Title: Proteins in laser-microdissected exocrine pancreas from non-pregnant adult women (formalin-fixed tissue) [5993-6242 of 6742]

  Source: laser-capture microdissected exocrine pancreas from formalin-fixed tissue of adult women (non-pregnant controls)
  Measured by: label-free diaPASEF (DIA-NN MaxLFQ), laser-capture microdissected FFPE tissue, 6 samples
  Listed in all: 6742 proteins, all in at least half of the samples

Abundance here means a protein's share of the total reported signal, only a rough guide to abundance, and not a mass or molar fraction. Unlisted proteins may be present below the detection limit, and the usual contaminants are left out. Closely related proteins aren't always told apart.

  TCP11L1; 8.3 ppm
  C9orf72; 8.3 ppm
  FPGT; 8.3 ppm
  SKAP2; 8.3 ppm
  GPRC5C; 8.3 ppm
  UTP11; 8.3 ppm
  YEATS2; 8.3 ppm
  MCRS1; 8.3 ppm
  ZC3H7A; 8.2 ppm
  WLS; 8.2 ppm
  RPP25; 8.2 ppm
  ARNT; 8.2 ppm
  MNX1; 8.2 ppm
  DENND11; 8.2 ppm, found in 5 of 6
  PCDHB7; 8.2 ppm
  PGAP1; 8.2 ppm
  ATG2A; 8.2 ppm
  MYO9B; 8.2 ppm
  NOL8; 8.2 ppm
  USP48; 8.2 ppm
  MPHOSPH8; 8.2 ppm
  RNPC3; 8.2 ppm
  SLC9A6; 8.2 ppm, found in 5 of 6
  OTC; 8.2 ppm, found in 5 of 6
  IFITM3; 8.1 ppm
  MGP; 8.1 ppm, found in 5 of 6
  SP2; 8.1 ppm
  ACP5; 8.1 ppm, found in 4 of 6
  INO80; 8.1 ppm
  COMMD1; 8.1 ppm
  GNA12; 8.1 ppm, found in 5 of 6
  TRIO; 8.1 ppm
  MFSD3; 8.1 ppm, found in 5 of 6
  PRPF18; 8.1 ppm
  PLEK; 8.1 ppm, found in 5 of 6
  DHCR24; 8.1 ppm, found in 4 of 6
  URI1; 8 ppm
  LYRM2; 8 ppm, found in 5 of 6
  COX6A1; 8 ppm
  N4BP1; 8 ppm
  VPS41; 8 ppm
  SEPTIN4; 8 ppm
  SIPA1L1; 8 ppm
  GNAZ; 8 ppm, found in 4 of 6
  ACAD11; 8 ppm
  AZI2; 8 ppm, found in 5 of 6
  FERRY3; 8 ppm, found in 5 of 6
  MAP4K3; 8 ppm
  GMIP; 8 ppm
  MINDY3; 8 ppm
  NR2F6; 8 ppm
  PADI2; 8 ppm, found in 5 of 6
  ATG4B; 8 ppm
  WDR41; 8 ppm, found in 5 of 6
  RCL1; 8 ppm
  XPA; 7.9 ppm
  CYP3A4; 7.9 ppm, found in 5 of 6
  MUC13; 7.9 ppm, found in 5 of 6
  KPTN; 7.9 ppm
  C1GALT1; 7.9 ppm, found in 4 of 6
  CCDC8; 7.9 ppm
  DHX40; 7.9 ppm
  BBLN; 7.9 ppm, found in 5 of 6
  GNG7; 7.9 ppm
  CACUL1; 7.9 ppm
  P3H4; 7.9 ppm, found in 5 of 6
  BLOC1S5; 7.9 ppm, found in 5 of 6
  POLR3B; 7.9 ppm
  BMP2K; 7.9 ppm
  SASH3; 7.9 ppm, found in 5 of 6
  TRIM24; 7.9 ppm, found in 4 of 6
  AKAP10; 7.8 ppm
  ULK1; 7.8 ppm
  CYB5R4; 7.8 ppm, found in 5 of 6
  MED24; 7.8 ppm
  CFAP410; 7.8 ppm
  ZFYVE1; 7.8 ppm
  CRLF3; 7.8 ppm, found in 5 of 6
  DOK2; 7.8 ppm, found in 5 of 6
  VAMP4; 7.8 ppm, found in 5 of 6
  UNC13D; 7.8 ppm, found in 5 of 6
  MCTP2; 7.8 ppm
  HEATR5A; 7.8 ppm
  CNTN1; 7.8 ppm, found in 4 of 6
  CALCOCO1; 7.8 ppm
  PEX6; 7.8 ppm
  SCN7A; 7.8 ppm, found in 5 of 6
  ULK3; 7.7 ppm
  ANAPC2; 7.7 ppm
  KCNJ8; 7.7 ppm
  TYROBP; 7.7 ppm, found in 4 of 6
  ATG13; 7.7 ppm
  SPATS2; 7.7 ppm
  DYNC2I1; 7.7 ppm, found in 5 of 6
  RDH12; 7.7 ppm
  LPAR1; 7.7 ppm
  RBM45; 7.7 ppm
  SYN1; 7.7 ppm, found in 5 of 6
  ZNF148; 7.7 ppm, found in 5 of 6
  DAGLA; 7.7 ppm, found in 5 of 6
  VASN; 7.6 ppm, found in 5 of 6
  TSC22D1; 7.6 ppm
  HCFC2; 7.6 ppm
  SZT2; 7.6 ppm
  RICTOR; 7.6 ppm
  DOK3; 7.6 ppm, found in 5 of 6
  CHPF2; 7.6 ppm
  SAAL1; 7.6 ppm
  PGC; 7.6 ppm, found in 4 of 6
  PALD1; 7.6 ppm
  PLEKHM2; 7.6 ppm
  NBEAL1; 7.6 ppm
  KLHDC2; 7.6 ppm
  IFT74; 7.6 ppm
  SMG6; 7.6 ppm, found in 5 of 6
  LUZP1; 7.6 ppm
  WDSUB1; 7.6 ppm
  AAR2; 7.6 ppm
  RTN1; 7.6 ppm, found in 5 of 6
  NAV1; 7.6 ppm, found in 4 of 6
  POU2F1; 7.6 ppm
  LYST; 7.5 ppm
  ABCC9; 7.5 ppm
  ESRRA; 7.5 ppm
  TOR3A; 7.5 ppm
  CLEC3B; 7.5 ppm
  OTUD7B; 7.5 ppm
  RBL2; 7.5 ppm
  MYO19; 7.5 ppm
  AP5M1; 7.5 ppm
  SPARCL1; 7.5 ppm, found in 5 of 6
  MRPL34; 7.5 ppm
  CNOT4; 7.5 ppm, found in 5 of 6
  SAMD9; 7.5 ppm
  ABI3; 7.5 ppm, found in 3 of 6
  NAT14; 7.5 ppm, found in 5 of 6
  JUNB; 7.5 ppm, found in 5 of 6
  DTD2; 7.5 ppm, found in 5 of 6
  BAIAP3; 7.5 ppm, found in 3 of 6
  RENBP; 7.5 ppm
  FBXW2; 7.5 ppm
  CARD8; 7.5 ppm
  PLP1; 7.4 ppm, found in 4 of 6
  ARL6; 7.4 ppm
  EPS8L1; 7.4 ppm
  ZER1; 7.4 ppm
  ADGRG1; 7.4 ppm
  P4HTM; 7.4 ppm
  DXO; 7.4 ppm, found in 4 of 6
  ROR1; 7.4 ppm
  MMRN1; 7.4 ppm, found in 3 of 6
  STAU2; 7.4 ppm
  GTF2H4; 7.4 ppm
  ZFYVE27; 7.4 ppm
  SNX13; 7.4 ppm
  MEA1; 7.3 ppm
  LTV1; 7.3 ppm
  SERINC1; 7.3 ppm, found in 5 of 6
  ADAM15; 7.3 ppm
  NRBP2; 7.3 ppm
  GTPBP2; 7.3 ppm
  STAT5A; 7.3 ppm
  RASSF5; 7.3 ppm
  SEZ6L2; 7.3 ppm
  ELOVL4; 7.3 ppm, found in 4 of 6
  TTC5; 7.3 ppm, found in 5 of 6
  TDRP; 7.3 ppm
  BNIP2; 7.3 ppm
  PHF3; 7.3 ppm
  FHIP2B; 7.3 ppm
  DGKQ; 7.3 ppm
  TENT5A; 7.3 ppm
  MRPL55; 7.2 ppm
  TMEM120A; 7.2 ppm
  CYRIA; 7.2 ppm
  ARHGAP25; 7.2 ppm
  SLC4A1; 7.2 ppm
  TCAF2; 7.2 ppm, found in 3 of 6
  THEM4; 7.2 ppm
  C2CD4A; 7.2 ppm, found in 5 of 6
  SMDT1; 7.2 ppm, found in 5 of 6
  FLCN; 7.2 ppm
  CEP170; 7.1 ppm
  ORC3; 7.1 ppm
  C6orf120; 7.1 ppm
  GRTP1; 7.1 ppm
  IFT172; 7.1 ppm
  SLC30A5; 7.1 ppm
  UVRAG; 7.1 ppm
  RNASE3; 7.1 ppm, found in 3 of 6
  PIK3CA; 7.1 ppm
  PLEKHJ1; 7.1 ppm
  MCC; 7.1 ppm, found in 5 of 6
  MIF4GD; 7.1 ppm
  NCKAP1L; 7.1 ppm
  YRDC; 7.1 ppm, found in 5 of 6
  RAB26; 7.1 ppm, found in 4 of 6
  CES2; 7.1 ppm, found in 5 of 6
  NFASC; 7.1 ppm, found in 4 of 6
  RASAL1; 7.1 ppm
  THEMIS2; 7.1 ppm, found in 5 of 6
  HELZ2; 7.1 ppm
  ABHD17A; 7.1 ppm, found in 5 of 6
  PCMTD2; 7.1 ppm, found in 5 of 6
  TRAPPC2/TRAPPC2B; 7 ppm
  PAPLN; 7 ppm
  LRRC8A; 7 ppm
  HYCC2; 7 ppm
  PLCB4; 7 ppm, found in 4 of 6
  ZSCAN18; 7 ppm, found in 3 of 6
  CPTP; 7 ppm
  NOTCH2; 7 ppm
  USP34; 7 ppm, found in 5 of 6
  YOD1; 7 ppm, found in 4 of 6
  SETDB1; 7 ppm
  GTF2H1; 6.9 ppm
  NCOA7; 6.9 ppm
  SPECC1; 6.9 ppm
  INPP4B; 6.9 ppm
  TEFM; 6.9 ppm
  ZNFX1; 6.9 ppm
  MIGA1; 6.9 ppm, found in 5 of 6
  GDE1; 6.9 ppm, found in 4 of 6
  IGFALS; 6.9 ppm
  COCH; 6.9 ppm, found in 4 of 6
  TSC1; 6.9 ppm
  SMC5; 6.9 ppm
  ITGAL; 6.9 ppm, found in 4 of 6
  MAGED1; 6.9 ppm
  NDUFAF5; 6.9 ppm
  PRKCE; 6.9 ppm
  ROBO1; 6.9 ppm
  CTTNBP2; 6.8 ppm
  AKAP1; 6.8 ppm
  FGR; 6.8 ppm, found in 5 of 6
  IPO11; 6.8 ppm
  CPEB4; 6.8 ppm
  TRIM14; 6.8 ppm, found in 5 of 6
  ALKBH3; 6.8 ppm
  MRPL30; 6.8 ppm, found in 5 of 6
  TMCO4; 6.8 ppm, found in 5 of 6
  LDLR; 6.8 ppm, found in 4 of 6
  DNAJC16; 6.8 ppm
  CNNM4; 6.8 ppm
  MYL6B; 6.7 ppm
  SUPT7L; 6.7 ppm, found in 5 of 6
  IDNK; 6.7 ppm
  MAX; 6.7 ppm, found in 4 of 6
  MSI1; 6.7 ppm
  THAP11; 6.7 ppm